## Basement membrane-specific heparan sulfate proteoglycan core protein (HSPG2), Homo sapiens (entries 1 to 273 of 1094)

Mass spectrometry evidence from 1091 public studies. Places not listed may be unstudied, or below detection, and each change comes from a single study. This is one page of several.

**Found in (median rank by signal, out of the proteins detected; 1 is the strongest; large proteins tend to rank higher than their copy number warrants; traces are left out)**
  tubulointerstitium | #1 of 1300 (1 study)
  kidney tubulointerstitium | #3 of 6800 (1 study)
  iris | #2 of 2800 (1 study)
  endothelial cells | #10 of 4300 (1 study)
  inner limiting membrane | #4 of 670 (1 study)
  glomerulus | #7 of 1600 (6 studies, 2 to 30)
  epiretinal membrane | #6 of 1200 (1 study)
  mammary gland | #6 of 950 (1 study)
  internal thoracic artery endothelial cells | #11 of 3000 (1 study)
  coronary artery | #6 of 880 (1 study)
  left atrial appendage | #10 of 2200 (1 study)
  pancreatic neuroendocrine neoplasm | #19 of 7000 (1 study)
  synovial membrane | #20 of 7000 (1 study)
  myospheres | #13 of 2500 (1 study)
  umbilical artery | #6 of 500 (1 study)
  kidney tubules | #21 of 5000 (1 study)
  craniopharyngioma | #19 of 3600 (1 study)
  dermal microvascular endothelial cells | #29 of 6500 (1 study)
  tumor | #29 of 6200 (1 study)
  glomeruli | #14 of 1200 (4 studies, 1 to 60)
  lung fibroblasts on scaffold | #8 of 390 (1 study)
  Tig120 fibroblasts | #26 of 3500 (1 study)
  metastatic tumor | #21 of 2100 (1 study)
  breast lobules | #15 of 900 (1 study)
  uterosacral ligament | #16 of 870 (1 study)
  kidney | #28 of 2700 (10 studies, middle half 16 to 110)
  vestibular schwannoma | #13 of 530 (1 study)
  tear fluid and conjunctival cells | #19 of 1100 (1 study)
  amniotic fluid | #25 of 1700 (2 studies, 23 to 27)
  ovarian carcinoma | #40 of 4400 (1 study)
  pleura | #46 of 5500 (1 study)
  proximal tubular epithelial cells | #50 of 6400 (1 study)
  placental villi | #36 of 3200 (1 study)
  HFFF2 cells | #53 of 6700 (1 study)
  placental villi (Homo sapiens with Zika virus) | #37 of 3200 (1 study)
  thoracic aorta | #54 of 6800 (1 study)
  sural nerve | #20 of 920 (1 study)
  paraganglioma | #40 of 3500 (1 study)
  lens capsule | #18 of 680 (2 studies, 8 to 28)
  kidney cortex | #40 of 3100 (3 studies, 15 to 400)
  urine | #19 of 700 (16 studies, middle half 14 to 33)
  endothelial colony forming cells | #67 of 8300 (1 study)
  blood outgrowth endothelial cells | #68 of 8300 (1 study)
  outer annulus fibrosus | #29 of 1500 (1 study)
  NP/inner annulus fibrosus | #24 of 990 (1 study)
  inner annulus fibrosus | #24 of 970 (1 study)
  3D bone model | #45 of 3300 (1 study)
  lentoid bodies | #74 of 8700 (1 study)
  cardiac endothelial cells | #77 of 8400 (1 study)
  mitral valve | #36 of 1900 (2 studies, 12 to 61)
  mesangial cells | #70 of 6800 (1 study)
  pancreatic tumor | #60 of 5100 (4 studies, 54 to 98)
  astrocytes (Homo sapiens with Human immunodeficiency virus 1 with Severe acute respiratory syndrome coronavirus 2) | #64 of 5600 (1 study)
  pancreatic tumor stroma | #39 of 1900 (1 study)
  nasal mucosa | #44 of 2400 (2 studies, 18 to 70)
  nucleus pulposus | #26 of 830 (1 study)
  carotid artery | #34 of 1200 (2 studies, 12 to 55)
  alveolar type 2 epithelial cells | #49 of 2600 (1 study)
  iPSC-derived cardioids | #66 of 4600 (1 study)
  liver endothelial cells | #91 of 8400 (1 study)
  astrocytes (Homo sapiens with Severe acute respiratory syndrome coronavirus 2) | #76 of 5600 (1 study)
  enteroids | #81 of 6300 (1 study)
  medulla-derived Silk-Ovarioids | #28 of 580 (1 study)
  cortex-derived Silk-Ovarioids | #28 of 580 (1 study)
  aortic endothelial cells | #92 of 6100 (2 studies, 45 to 140)
  brain microvascular endothelial cells | #86 of 4900 (5 studies, 40 to 820)
  ovarian tumor | #110 of 7300 (3 studies, 99 to 1300)
  subcutaneous adipose tissue | #70 of 3100 (4 studies, 10 to 130)
  thyroid gland | #79 of 4000 (3 studies, 24 to 500)
  fibroblastic foci | #57 of 2000 (2 studies, 33 to 81)
  visceral adipose tissue | #63 of 2300 (3 studies, 14 to 160)
  articular cartilage | #35 of 630 (3 studies, 28 to 580)
  HFFF-TERT fibroblasts (Homo sapiens with Human betaherpesvirus 5) | #120 of 7000 (2 studies, 42 to 190)
  pancreatic stroma | #63 of 2000 (1 study)
  colon mucosa | #90 of 3700 (4 studies, 77 to 600)
  fibroblasts (Homo sapiens with Human betaherpesvirus 5) | #120 of 6900 (1 study)
  TIG-3 cells | #120 of 6700 (1 study)
  iPSC-derived endothelial cells | #120 of 6700 (1 study)
  exocrine pancreas parenchyma | #76 of 2500 (1 study)
  peripheral nerve | #33 of 450 (1 study)
  urinary bladder | #110 of 4600 (1 study)
  DKFZ-BT40 cells | #120 of 5600 (1 study)
  ARPE-19 cells | #140 of 8300 (1 study)
  Burkitt lymphoma tumor | #110 of 4900 (1 study)
  sonicate fluid | #84 of 2700 (1 study)
  temporal artery | #100 of 4200 (1 study)
  lung tumor | #110 of 4700 (5 studies, 48 to 480)
  fibroblasts (Homo sapiens with Murine respirovirus) | #150 of 7300 (1 study)
  right atrium | #130 of 5200 (2 studies, 93 to 170)
  medulloblastoma tumor | #160 of 8300 (1 study)
  trigeminal ganglion | #86 of 2300 (1 study)
  annulus fibrosus | #18 of 100 (1 study)
  adrenal gland | #140 of 6300 (3 studies, 66 to 410)
  skin dermal-epidermal junction | #58 of 920 (1 study)
  tear fluid | #88 of 2100 (8 studies, middle half 80 to 110)
  breast | #92 of 2300 (6 studies, 13 to 330)
  meninges | #100 of 2800 (2 studies, 49 to 160)
  epithelium overlying fibroblastic foci | #98 of 2500 (1 study)
  cerebral arteries | #41 of 430 (1 study)
  medulloblastoma | #180 of 7700 (2 studies, 160 to 200)
  palmar fascia | #26 of 160 (1 study)
  lung endothelial cells | #200 of 8500 (1 study)
  occipital artery | #140 of 4200 (1 study)
  adrenal medulla | #110 of 2400 (1 study)
  right atrial appendage | #140 of 3900 (1 study)
  colon | #140 of 3500 (10 studies, middle half 48 to 270)
  brain endothelial cells | #210 of 8500 (1 study)
  liver spheroids | #180 of 5900 (1 study)
  pancreatic tumor epithelium | #140 of 3200 (1 study)
  follicular fluid | #58 of 590 (2 studies, 49 to 68)
  interventricular septum | #180 of 5400 (1 study)
  lung microvascular endothelial cells | #170 of 4600 (1 study)
  breast tumor | #140 of 3200 (7 studies, 90 to 730)
  infrarenal aorta | #120 of 2300 (1 study)
  kidney endothelial cells | #240 of 8500 (1 study)
  femoral artery | #160 of 3600 (1 study)
  carotid atherosclerotic plaque | #140 of 3000 (2 studies, 49 to 240)
  oral squamous cell carcinoma tissue | #110 of 1700 (1 study)
  dermal lymphatic endothelial cells | #180 of 4600 (1 study)
  dermis | #130 of 2300 (3 studies, 32 to 1200)
  liver sinusoidal endothelial cells | #220 of 6800 (1 study)
  colon submucosa/wall | #150 of 3000 (1 study)
  intracranial artery | #56 of 420 (1 study)
  cartilage chondrocytes | #150 of 3100 (1 study)
  metastatic pancreatic ductal adenocarcinoma tumor | #230 of 7000 (1 study)
  articular cartilage deep zone | #28 of 99 (1 study)
  pancreatic islets | #210 of 5800 (2 studies, 150 to 280)
  left atrium | #210 of 5300 (1 study)
  valve interstitial cells | #250 of 7600 (1 study)
  lung | #160 of 2900 (12 studies, middle half 120 to 190)
  lymph node perfusate | #110 of 1500 (1 study)
  lymph | #48 of 250 (1 study)
  arterial media | #78 of 670 (1 study)
  prostate | #150 of 2500 (4 studies, 17 to 660)
  olfactory mucosa | #180 of 3300 (1 study)
  proximal colon | #120 of 1600 (1 study)
  midbrain organoids | #210 of 4400 (2 studies, 12 to 400)
  pancreas | #160 of 2600 (7 studies, 140 to 400)
  heart left ventricle | #170 of 3100 (5 studies, 71 to 440)
  heart | #150 of 2400 (6 studies, 19 to 780)
  CA1 region of hippocampus | #230 of 5300 (1 study)
  articular cartilage middle zone | #33 of 110 (1 study)
  myocardium | #170 of 2800 (1 study)
  vitreous humor | #78 of 590 (2 studies, 46 to 110)
  jejunal enteroids | #270 of 6700 (1 study)
  peritoneum | #60 of 320 (1 study)
  pancreatic cancer cell lines | #200 of 3500 (1 study)
  bile duct | #180 of 2800 (2 studies, 170 to 180)
  distal colon | #140 of 1600 (1 study)
  DKFZ-BT66 cells | #260 of 5700 (1 study)
  mesenchymal stem cells | #290 of 6900 (2 studies, 54 to 520)
  lymph node | #160 of 2000 (1 study)
  iPSC-derived myoblasts | #260 of 5700 (1 study)
  premotor cortex | #210 of 3700 (1 study)
  ileum | #210 of 3500 (1 study)
  left ventricle | #250 of 5000 (5 studies, 80 to 460)
  placenta barrier model | #300 of 7000 (1 study)
  osteoblasts | #310 of 7100 (1 study)
  adipocytes | #220 of 3700 (2 studies, 15 to 430)
  alveoli | #140 of 1400 (1 study)
  ascending colon | #180 of 2300 (1 study)
  esophagus | #200 of 2800 (6 studies, 62 to 1300)
  choroid plexus organoids | #300 of 6300 (1 study)
  aqueous humor | #100 of 740 (6 studies, 78 to 180)
  wound fluid | #100 of 750 (1 study)
  intestinal epithelial cell monolayers | #280 of 5500 (1 study)
  muscle-tendon tissue | #210 of 3000 (1 study)
  skin | #170 of 1900 (14 studies, middle half 130 to 260)
  ocular surface | #160 of 1600 (1 study)
  exocrine pancreas | #320 of 6700 (1 study)
  mature scar | #150 of 1400 (1 study)
  appendix | #180 of 2000 (1 study)
  HUVEC | #320 of 6000 (7 studies, 100 to 820)
  anterior lens capsule | #300 of 5500 (1 study)
  terminal ileum | #160 of 1500 (1 study)
  iPSC-derived cardiac cells | #340 of 6800 (1 study)
  iPSC-derived astrocytes (Homo sapiens with JC polyomavirus) | #360 of 7600 (1 study)
  thyroid | #190 of 1900 (3 studies, 9 to 960)
  3D intestinal model | #140 of 1100 (1 study)
  HFFF-TERT fibroblasts | #360 of 6900 (2 studies, 83 to 640)
  type 2 skeletal muscle fibers | #190 of 1900 (1 study)
  retina | #290 of 4100 (2 studies, 200 to 380)
  dental pulp stem cells | #310 of 4400 (1 study)
  gastric tumor stroma | #180 of 1500 (1 study)
  perirhinal cortex | #330 of 4900 (1 study)
  jaw bone | #65 of 190 (1 study)
  spleen | #280 of 3200 (1 study)
  HFF-1 cells (Homo sapiens with Human betaherpesvirus 5) | #350 of 5100 (1 study)
  BT40 cells | #340 of 4600 (1 study)
  aortic valve | #310 of 3800 (1 study)
  skeletal muscle fibers | #240 of 2200 (7 studies, 59 to 1100)
  bone marrow-derived mesenchymal stromal cells | #130 of 650 (1 study)
  Merkel cell carcinoma xenograft tumor (Homo sapiens with Mus musculus) | #530 of 11000 (1 study)
  skull bone marrow | #340 of 4300 (1 study)
  HFFF-TERT fibroblasts (Homo sapiens with Vaccinia virus) | #440 of 6900 (2 studies, 110 to 760)
  brain capillary | #100 of 390 (1 study)
  coronary artery endothelial cells | #330 of 3900 (4 studies, 6 to 560)
  iPSC-derived skeletal muscle cells | #180 of 1200 (1 study)
  cerebrospinal fluid | #150 of 750 (29 studies, middle half 130 to 200)
  urothelial cells (Homo sapiens with BK polyomavirus) | #470 of 7500 (1 study)
  hippocampus | #350 of 4200 (3 studies, 240 to 560)
  cardiac organoids | #340 of 3900 (1 study)
  stem cell-derived cardiomyocyte aggregates | #350 of 4000 (1 study)
  lung alveoli | #230 of 1700 (1 study)
  liver metastasis | #480 of 7000 (1 study)
  N/TERT-1 keratinocytes | #480 of 6900 (1 study)
  intervertebral disc | #160 of 750 (2 studies, 55 to 260)
  SGBS preadipocytes | #300 of 2600 (1 study)
  urothelial cells | #510 of 7500 (1 study)
  cartilage | #150 of 620 (1 study)
  MRC-5 cells | #360 of 3600 (2 studies, 49 to 660)
  iPSC-derived retinal pigment epithelium | #520 of 7600 (1 study)
  iPSC-derived astrocytes | #500 of 6800 (4 studies, 280 to 1600)
  type 1 skeletal muscle fibers | #260 of 1900 (1 study)
  retinal pigment epithelium | #520 of 7100 (1 study)
  oral squamous cell carcinoma | #420 of 4600 (1 study)
  iPSC-derived cardiomyocytes | #360 of 3300 (7 studies, 140 to 2700)
  skeletal muscle | #300 of 2100 (17 studies, middle half 220 to 440)
  head and neck squamous cell carcinoma tumor | #640 of 9200 (1 study)
  pheochromocytoma cells | #400 of 3600 (1 study)
  kidney organoids | #420 of 3800 (2 studies, 160 to 670)
  umbilical vein endothelial cells | #500 of 5400 (5 studies, 23 to 2100)
  colorectal cancer organoids | #460 of 4600 (4 studies, 210 to 1600)
  brown adipocytes | #380 of 3100 (1 study)
  left ventricle myocardium | #360 of 2700 (3 studies, 90 to 820)
  3D intestinal model (Homo sapiens with Entamoeba histolytica) | #240 of 1200 (1 study)
  coronary artery smooth muscle cells | #420 of 3600 (2 studies, 74 to 760)
  renal proximal tubular epithelial cells (Homo sapiens with BK polyomavirus) | #610 of 7500 (1 study)
  renal proximal tubular epithelial cells | #610 of 7500 (1 study)
  1BR3-hTERT cells | #610 of 7400 (1 study)
  brainstem organoids | #390 of 3000 (1 study)
  entorhinal cortex | #500 of 4800 (1 study)
  melanoma | #630 of 7300 (3 studies, 59 to 3700)
  tonsil | #520 of 5000 (1 study)
  cardiac microtissue | #430 of 3300 (1 study)
  articular cartilage superficial zone | #83 of 120 (1 study)
  organotypic epidermis | #620 of 6700 (1 study)
  epidermis of skin equivalent | #460 of 3700 (1 study)
  fibroblasts | #580 of 5700 (6 studies, 100 to 2500)
  maternal-fetal contact region | #270 of 1200 (1 study)
  HFFF2 cells (Homo sapiens with Human betaherpesvirus 5) | #640 of 6800 (1 study)
  glioblastoma | #370 of 2300 (5 studies, 140 to 4600)
  adipose tissue mast cells | #420 of 3000 (1 study)
  amnion | #360 of 2100 (1 study)
  kidney stone | #160 of 400 (1 study)
  cardiac fibroblasts | #460 of 3200 (2 studies, 47 to 860)
  RMG-1 cells | #410 of 2500 (1 study)
  abdominal aorta | #200 of 600 (1 study)
  embryoid bodies | #560 of 4700 (1 study)
  HFFF-TERT fibroblasts (Homo sapiens with human cytomegalovirus) | #630 of 5800 (1 study)
  pericytes (Homo sapiens with Severe acute respiratory syndrome coronavirus 2) | #680 of 6500 (1 study)
  skull | #550 of 4200 (2 studies, 220 to 880)
  pancreatic duct-like organoids | #620 of 5200 (2 studies, 520 to 710)
  kidney tubular epithelial cells | #840 of 9200 (1 study)
  fibroblasts (Homo sapiens with human cytomegalovirus) | #710 of 6600 (1 study)
  jejunal mucosa | #710 of 6400 (1 study)
  meningioma | #360 of 1600 (2 studies, 25 to 690)
  Hep3B2.1-7 cells | #730 of 6600 (1 study)
  BJ-5ta cells | #720 of 6400 (1 study)
  colon organoids | #520 of 3300 (3 studies, 200 to 870)
  pericytes (Homo sapiens with Human immunodeficiency virus 1 with Severe acute respiratory syndrome coronavirus 2) | #730 of 6500 (1 study)
  hepatic stellate cells | #740 of 6400 (1 study)
  skeletal muscle organoids | #280 of 920 (1 study)
  colorectal adenoma | #680 of 5200 (2 studies, 630 to 720)
  motor cortex | #520 of 3000 (1 study)
  SCC13 cells | #630 of 4400 (1 study)
  bronchial epithelial cells (Homo sapiens with Severe acute respiratory syndrome coronavirus 2) | #700 of 5400 (1 study)
  gingiva | #360 of 1400 (1 study)
  colorectal tumor | #610 of 4000 (5 studies, 58 to 860)
  pericytes | #790 of 6500 (1 study)
  lens | #310 of 980 (1 study)
  prefrontal cortex | #700 of 5000 (2 studies, 400 to 1000)
  MRC-5 cells (Homo sapiens with Simian adenovirus Y25 with Severe acute respiratory syndrome coronavirus 2) | #760 of 5900 (1 study)